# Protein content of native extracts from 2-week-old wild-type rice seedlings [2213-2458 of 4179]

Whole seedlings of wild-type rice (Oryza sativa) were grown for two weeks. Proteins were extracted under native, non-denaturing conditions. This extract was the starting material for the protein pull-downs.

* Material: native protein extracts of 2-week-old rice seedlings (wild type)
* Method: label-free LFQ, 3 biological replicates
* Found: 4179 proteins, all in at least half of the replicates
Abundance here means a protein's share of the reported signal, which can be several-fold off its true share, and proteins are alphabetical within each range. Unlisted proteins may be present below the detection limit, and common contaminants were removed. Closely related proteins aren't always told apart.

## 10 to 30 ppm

| Gene | Protein id | Description |
| --- | --- | --- |
| 2ODD11 | Q94LP4 | 2-oxoglutarate-dependent dioxygenase 11 |
| ABCG43 | Q8GU86 | ABC transporter G family member 43 |
| B1056G08.113 | Q8H3I3 | 40S ribosomal protein SA |
| B1136D08.130 | Q69LL7 | Os08g0313200 protein |
| BIP131 | Q6ZBF6 | Proton pump-interactor BIP131 |
| BP-73 | Q8L4E7 | SAP-like protein BP-73 |
| CAD8A | Q6ERX1 | Probable cinnamyl alcohol dehydrogenase 8A |
| CHS1 | Q2R3A1 | Chalcone synthase 1 |
| CPK28 | Q2QX45 | Calcium-dependent protein kinase 28 |
| DAO | Q7XKU5 | 2-oxoglutarate-dependent dioxygenase DAO |
| DPE1 | Q8LI30 | 4-alpha-glucanotransferase DPE1, chloroplastic/amyloplastic |
| DVR | Q10LH0 | Divinyl chlorophyllide a 8-vinyl-reductase, chloroplastic |
| EGY2 | Q0JQS5 | Probable zinc metalloprotease EGY2, chloroplastic |
| ERG3 | Q0JBH9 | Elicitor-responsive protein 3 |
| GYRB | Q5NBJ3 | DNA gyrase subunit B, chloroplastic/mitochondrial |
| HCAR | Q7XTG7 | 7-hydroxymethyl chlorophyll a reductase, chloroplastic |
| HIR1 | Q6ZIV7 | Hypersensitive-induced response protein 1 |
| ILL7 | Q8H3C9 | IAA-amino acid hydrolase ILR1-like 7 |
| ISPF | Q6EPN6 | 2-C-methyl-D-erythritol 2,4-cyclodiphosphate synthase, chloroplastic |
| LOC_Os03g02540 | Q10SN3 | COP9 signalosome complex subunit 1, putative, expressed |
| LOC_Os03g06240 | Q10RI4 | Os03g0158500 protein |
| LOC_Os03g11120 | Q10Q53 | Methionyl-tRNA synthetase, putative, expressed |
| LOC_Os03g12300 | Q10PS3 | HEAT repeat family protein, expressed |
| LOC_Os03g17450 | Q8H8U7 | Expressed protein |
| LOC_Os03g19960 | Q10MC6 | Os03g0314100 protein |
| LOC_Os03g21560 | Q10LV7 | Os03g0333400 protein |
| LOC_Os03g25970 | Q10KN9 | KH domain-containing protein, putative, expressed |
| LOC_Os03g27320 | Q7XXQ9 | Os03g0390700 protein |
| LOC_Os03g33580 | Q75HB5 | Mitotic checkpoint protein BUB3, putative, expressed |
| LOC_Os10g42420 | Q7XBX2 | GTPase activating protein, putative, expressed |
| LOC_Os10g42700 | Q336N7 | Expressed protein |
| LOC_Os11g36340 | Q2R2B9 | Os11g0571900 protein |
| LOC_Os11g38650 | Q2R1N0 | Glycosyltransferase |
| LOC_Os11g39650 | Q2R1C4 | Os11g0610700 protein |
| LOC_Os11g48040 | Q2QZ12 | Mitochondrial carrier protein, expressed |
| LOC_Os12g06810 | Q2QX93 | Os12g0165000 protein |
| LOC_Os12g07190 | Q2QX49 | CBS domain-containing protein, putative, expressed |
| LOC_Os12g41190 | Q2QMH0 | Os12g0604800 protein |
| MDAR2 | Q8S3R2 | Monodehydroascorbate reductase 2, peroxisomal |
| MPK5 | Q10N20 | Mitogen-activated protein kinase 5 |
| ndhJ | P0C340 | NAD(P)H-quinone oxidoreductase subunit J, chloroplastic |
| OJ000315_02.17 | Q7XL00 | OJ000315_02.17 protein |
| OJ1006_H01.125 | Q84QM8 | Os08g0224500 protein |
| OJ1351_C05.119 | Q8H4K6 | Reticulon-like protein |
| OJ1353_F08.16-1 | Q6ZHG2 | 1-aminocyclopropane-1-carboxylate oxidase |
| OJ1369_G08.10-1 | Q6K826 | Os02g0781400 protein |
| OJ1458_B07.103 | Q8LIB1 | Os07g0644300 protein |
| OJ1529_G03.21-1 | Q5QLZ5 | Os01g0819900 protein |
| OJ1754_E06.18 | Q84T99 | NEDD8-activating enzyme E1 regulatory subunit |
| Os01g0101200 | B7EWK0 | Os01g0101200 protein |
| Os01g0106400 | Q9FTN5 | Os01g0106400 protein |
| Os01g0124000 | Q5ZCB1 | Os01g0124000 protein |
| Os01g0160100 | Q9LGL5 | Os01g0160100 protein |
| Os01g0169900 | Q5VQG6 | Os01g0169900 protein |
| Os01g0196600 | Q7F5L2 | Os01g0196600 protein |
| Os01g0207200 | Q8LRJ4 | Os01g0207200 protein |
| Os01g0216000 | Q9LHW4 | Os01g0216000 protein |
| Os01g0231800 | A0A0P0V044 | Os01g0231800 protein |
| Os01g0314300 | Q8RZU5 | MCT-1 protein-like |
| Os01g0566900 | A0A0P0V4C6 | Os01g0566900 protein |
| Os01g0660300 | Q0JKP1 | Pyruvate kinase |
| Os01g0681200 | Q0JKD5 | Os01g0681200 protein |
| Os01g0687500 | Q5N7L5 | Met-tRNAi formyl transferase-like |
| Os01g0717700 | Q942G1 | Alliin lyase-like |
| Os01g0743300 | Q5JKV3 | Os01g0743300 protein |
| Os01g0763300 | Q5JMG1 | Os01g0763300 protein |
| Os01g0814900 | Q5N760 | NADH-cytochrome b5 reductase |
| Os01g0833200 | Q5QLC2 | Homoserine dehydrogenase-like |
| Os01g0839900 | Q943L0 | Os01g0839900 protein |
| Os01g0866600 | A0A0P0VAX3 | Os01g0866600 protein |
| Os01g0867800 | Q0JHE8 | Os01g0867800 protein |
| Os01g0889000 | Q5N842 | Signal recognition particle subunit SRP72 |
| Os01g0938200 | Q8RUQ6 | Os01g0938200 protein |
| Os01g0971500 | Q94DH6 | Os01g0971500 protein |
| Os02g0103700 | Q0E4R7 | Os02g0103700 protein |
| Os02g0109800 | Q6Z901 | Kinesin light chain-like protein |
| Os02g0115600 | Q6Z7B3 | Heat shock factor protein hsf8-like |
| Os02g0121000 | Q6YUS0 | Os02g0121000 protein |
| Os02g0131100 | A0A0P0VEA4 | Os02g0131100 protein |
| Os02g0131700 | A0A0P0VEB3 | Os02g0131700 protein |
| Os02g0139300 | Q6YXZ6 | Os02g0139300 protein |
| Os02g0194200 | Q7F8R0 | Zinc finger CCCH domain-containing protein 14 |
| Os02g0285800 | Q6KA61 | Os02g0285800 protein |
| Os02g0497700 | Q6K925 | Os02g0497700 protein |
| Os02g0521300 | Q6H563 | Os02g0521300 protein |
| Os02g0567100 | Q6YTI3 | Thioredoxin-like 4, chloroplastic |
| Os02g0600100 | Q6K5H9 | Os02g0600100 protein |
| Os02g0600400 | Q6K5H5 | Glucose-6-phosphate 1-dehydrogenase |
| Os02g0664100 | A0A0P0VMS9 | Os02g0664100 protein |
| Os02g0678400 | Q6EPQ1 | Os02g0678400 protein |
| Os02g0690700 | Q6ZGX8 | Os02g0690700 protein |
| Os02g0741500 | Q6Z7R9 | Os02g0741500 protein |
| Os02g0752200 | Q6Z8I7 | Os02g0752200 protein |
| Os02g0767700 | Q6Z302 | Os02g0767700 protein |
| Os02g0788400 | Q6K4P1 | Eukaryotic translation initiation factor 3 subunit G |
| Os02g0797700 | Q69R01 | Transmembrane 9 superfamily member |
| Os02g0815400 | Q6K6C2 | Os02g0815400 protein |
| Os02g0819600 | Q6K720 | Os02g0819600 protein |
| Os03g0112101 | A0A0P0VSF7 | Os03g0112101 protein |
| Os03g0128800 | A0A0P0VSL6 | Os03g0128800 protein |
| Os03g0129900 | Q0DVH3 | Os03g0129900 protein |
| Os03g0130500 | Q10S92 | EF hand family protein, expressed |
| Os03g0134300 | Q10S55 | ATP phosphoribosyltransferase, chloroplastic |
| Os03g0174100 | Q10R21 | Os03g0174100 protein |
| Os03g0219200 | Q0DTX5 | Os03g0219200 protein |
| Os03g0253800 | Q10NZ1 | Expressed protein |
| Os03g0275500 | Q10NB4 | Clathrin assembly protein, putative, expressed |
| Os03g0298800 | Q10MR0 | U2 small nuclear ribonucleoprotein B'' |
| Os03g0306900 | Q10MJ3 | Os03g0306900 protein |
| Os03g0318500 | Q10M94 | Glucose-6-phosphate 1-dehydrogenase |
| Os03g0367000 | Q10KX6 | Os03g0367000 protein |
| Os03g0686300 | A0A0P0W1J8 | Os03g0686300 protein |
| Os03g0730400 | Q10DG3 | Os03g0730400 protein |
| Os03g0750700 | Q0DNI8 | Os03g0750700 protein |
| Os03g0758400 | Q9AUW0 | 26S proteasome non-ATPase regulatory subunit 10, putative, expressed |
| Os03g0800700 | Q851R5 | Thioredoxin H2-2 |
| Os04g0253000 | B7EMI6 | Os04g0253000 protein |
| Os04g0303900 | Q0JEB0 | Os04g0303900 protein |
| Os04g0340300 | Q0JE23 | Os04g0340300 protein |
| Os04g0429800 | B9FF83 | Os04g0429800 protein |
| Os04g0490100 | A0A0N7KJA0 | Os04g0490100 protein |
| Os04g0497600 | Q7XQH8 | OSJNBa0067K08.18 protein |
| Os04g0577000 | A0A0P0WDV8 | Os04g0577000 protein |
| Os04g0607000 | Q7XS47 | OSJNBa0035M09.17 protein |
| Os04g0670800 | Q7XR49 | Os04g0670800 protein |
| Os04g0685600 | A0A0N7KJY7 | Os04g0685600 protein |
| Os05g0105100 | Q75M17 | Os05g0105100 protein |
| Os05g0182800 | Q65WY6 | Os05g0182800 protein |
| Os05g0190300 | Q5KQB4 | Os05g0190300 protein |
| Os05g0244600 | Q5W707 | Os05g0244600 protein |
| Os05g0345400 | Q5W6S3 | Os05g0345400 protein |
| Os05g0358400 | Q6L483 | Os05g0358400 protein |
| Os05g0386900 | Q60E67 | Os05g0386900 protein |
| Os05g0401300 | Q6ATY3 | Os05g0401300 protein |
| Os05g0430800 | Q6I5V5 | Amidophosphoribosyltransferase |
| Os05g0460000 | Q6L509 | Os05g0460000 protein |
| Os05g0480000 | A0A0P0WNT5 | Os05g0480000 protein |
| Os05g0509200 | Q6L4W7 | Os05g0509200 protein |
| Os05g0548100 | Q5KQD2 | Os05g0548100 protein |
| Os05g0556100 | Q0DG31 | Os05g0556100 protein |
| Os05g0565400 | Q6AUF2 | Os05g0565400 protein |
| Os05g0583100 | Q0DFL5 | Os05g0583100 protein |
| Os05g0585900 | Q6I583 | Os05g0585900 protein |
| Os06g0128300 | A0A0P0WSF2 | Os06g0128300 protein |
| Os06g0132400 | Q0DEV8 | Os06g0132400 protein |
| Os06g0134800 | Q5VNV1 | Glycine cleavage T protein-like |
| Os06g0173100 | Q5SNC0 | Os06g0173100 protein |
| Os06g0179000 | Q5SNA6 | Os06g0179000 protein |
| Os06g0210200 | Q69TX7 | Aminoacylase-1 |
| Os06g0214800 | Q69Y18 | Os06g0214800 protein |
| Os06g0218600 | Q69QA7 | Os06g0218600 protein |
| Os06g0233400 | Q67UK2 | Defective in cullin neddylation protein |
| Os06g0301300 | A0A0N7KLZ4 | Os06g0301300 protein |
| Os06g0320000 | Q5Z9Z3 | Thioredoxin-like protein Clot |
| Os06g0325500 | Q69T90 | Os06g0325500 protein |
| Os06g0712200 | Q5Z802 | Os06g0712200 protein |
| Os06g0714100 | Q5Z7T4 | Complex 1 family protein-like |
| Os06g0721800 | Q5Z4F3 | Blue copper binding protein-like |
| Os06g0725000 | A0A0P0X177 | Os06g0725000 protein |
| Os07g0168300 | Q69LE6 | Os07g0168300 protein |
| Os07g0190800 | Q6Z4I3 | Thioredoxin H2-1 |
| Os07g0516900 | A0A0N7KNJ2 | Os07g0516900 protein |
| Os07g0543300 | A0A0P0X7F9 | Beta-amylase |
| Os07g0561500 | Q6ZF50 | Os07g0561500 protein |
| Os07g0665000 | Q0D3U7 | Os07g0665000 protein |
| Os08g0113000 | Q6ZCC2 | Peroxidase |
| Os08g0143400 | Q6YYZ1 | Lysine-specific histone demethylase 1 homolog 2 |
| Os08g0176100 | Q0J7N5 | Phosphopantothenate--cysteine ligase 2 |
| Os08g0178700 | Q0J7M1 | Diacylglycerol kinase |
| Os08g0248900 | Q6YW27 | Os08g0248900 protein |
| Os08g0512500 | Q6Z8N7 | Os08g0512500 protein |
| Os08g0530000 | Q6ZIA3 | Uridine kinase |
| Os08g0556900 | A0A0P0XJA3 | Os08g0556900 protein |
| Os08g0566000 | Q0J3L2 | Os08g0566000 protein |
| Os09g0127800 | Q0J3D9 | Coatomer subunit alpha-3 |
| Os09g0253000 | Q6K3Y6 | NOI protein |
| Os09g0375100 | A0A0P0XLD9 | Os09g0375100 protein |
| Os09g0380050 | A0A0P0XLK7 | Os09g0380050 protein |
| Os09g0408600 | Q69N33 | Dihydrolipoamide acetyltransferase component of pyruvate dehydrogenase complex |
| Os09g0460400 | Q67J09 | Os09g0460400 protein |
| Os09g0461900 | Q67IZ7 | Os09g0461800 protein |
| Os09g0487600 | A0A0P0XNS4 | Os09g0487600 protein |
| Os09g0521500 | Q64MA8 | ATPase ASNA1 homolog |
| Os09g0533300 | Q69SH3 | Os09g0533300 protein |
| Os09g0533900 | Q69SG5 | Endoglucanase 24 |
| Os09g0560500 | Q653D9 | 7,8-dihydroneopterin aldolase |
| Os10g0205200 | Q8S625 | Ubiquitin-fold modifier-conjugating enzyme 1 |
| Os10g0346600 | Q339K4 | Os10g0346600 protein |
| Os10g0419100 | Q338B1 | Auxin-induced protein PCNT115, putative, expressed |
| Os10g0436800 | A0A0P0XV01 | Os10g0436800 protein |
| Os10g0443200 | Q0IXE8 | Os10g0443200 protein |
| Os10g0490800 | Q7XD55 | Os10g0490800 protein |
| Os10g0503700 | Q109G2 | DEAD-box ATP-dependent RNA helicase 12 |
| Os10g0518300 | Q7XCR5 | Expressed protein |
| Os10g0531400 | Q8L4V6 | Glutathione S-transferase GSTU6, putative, expressed |
| Os10g0543500 | Q0IW03 | Os10g0543500 protein |
| Os10g0563000 | Q336S3 | Os10g0563000 protein |
| Os11g0145200 | Q2RAM8 | Glycosyltransferase |
| Os11g0173500 | Q2R9X8 | Os11g0173500 protein |
| Os11g0256050 | A0A0P0Y131 | Os11g0256050 protein |
| Os11g0264600 | Q53LT9 | Expressed protein |
| Os11g0439600 | Q53KM3 | Apyrase |
| Os11g0588300 | Q945X2 | Glutathione S-transferase, N-terminal domain containing protein, expressed |
| Os11g0593000 | A0A0P0Y3X8 | Os11g0593000 protein |
| Os11g0657100 | Q2R068 | Os11g0657100 protein |
| Os12g0156400 | Q2QXH6 | Dcp1-like decapping family protein, expressed |
| Os12g0183100 | Q2QWT8 | 2-oxoisovalerate dehydrogenase alpha subunit, mitochondrial, putative, expressed |
| Os12g0428600 | Q0INM5 | Os12g0428600 protein |
| Os12g0502500 | Q2QQ94 | Hydrolase, carbon-nitrogen family protein, expressed |
| OSJNBa0010D22.25 | Q6F2V0 | Expressed protein |
| OSJNBa0015O22.21 | Q7XHB1 | Peroxidase |
| OSJNBa0032G11.21 | Q75LC0 | Os03g0844900 protein |
| OSJNBa0042I09.17 | Q851M7 | Serine/threonine-protein kinase |
| OSJNBa0049B20.25 | Q9XHW8 | Os01g0249200 protein |
| OSJNBb0027B08.3 | Q851A2 | Os03g0831800 protein |
| OSJNBb0081B07.19 | Q852A6 | Armadillo/beta-catenin-like repeat family protein, expressed |
| P0264G11.15-1 | Q6EP22 | Cell division inhibitor-like |
| P0407H12.144 | Q8H430 | Breast adenocarcinoma marker-like |
| P0413A11.14-1 | Q6K7U1 | Os02g0273800 protein |
| P0439E07.32-1 | Q5JKV1 | Os01g0743400 protein |
| P0466H10.37-1 | Q8GT01 | Pyrroline-5-carboxylate reductase |
| P0504D03.30-2 | Q9AWN0 | Os01g0513700 protein |
| P0617C02.114 | Q8L472 | Os07g0105600 protein |
| P0618H09.12 | Q6ZDW8 | Os07g0674400 protein |
| P0618H09.20-1 | Q6ZDX3 | Os07g0675000 protein |
| P0686C03.151 | Q7EZ93 | Os08g0517300 protein |
| P0692C11.22-1 | Q5N8F0 | MAPK activating protein-like |
| P0700D12.111 | Q7EZB9 | Os08g0517500 protein |
| P0702B09.41-2 | Q5VR53 | Os01g0807900 protein |
| PPT2 | Q84QU8 | Phosphoenolpyruvate/phosphate translocator 2, chloroplastic |
| prx90 | Q5Z8H5 | Peroxidase |
| PYL10 | Q7XBY6 | Abscisic acid receptor PYL10 |
| RAN1 | Q7F7I7 | GTP-binding nuclear protein Ran-1 |
| RBBI3.3 | Q0JR25 | Bowman-Birk type bran trypsin inhibitor |
| RUB2/RUB1/UBQ3 | P0C031 | Ubiquitin-NEDD8-like protein RUB2 |
| SAPK3 | P0C5D6 | Serine/threonine-protein kinase SAPK3 |
| SAPK6 | Q6ZI44 | Serine/threonine-protein kinase SAPK6 |
| SBE1 | Q01401 | 1,4-alpha-glucan-branching enzyme, chloroplastic/amyloplastic |
| SUS6 | Q6K973 | Sucrose synthase 6 |
| TOM20 | Q5JJI4 | Probable mitochondrial import receptor subunit TOM20 |
| TPT | Q9FTT3 | Triose phosphate/phosphate translocator TPT, chloroplastic |
| URH1 | Q6ZJ05 | Probable uridine nucleosidase 1 |
| VTE4 | Q6ZIK0 | Probable tocopherol O-methyltransferase, chloroplastic |
| XDH | Q6AUV1 | Xanthine dehydrogenase |
| ycf4 | P0C515 | Photosystem I assembly protein Ycf4 |
| ZEP | Q0JCU7 | Zeaxanthin epoxidase, chloroplastic |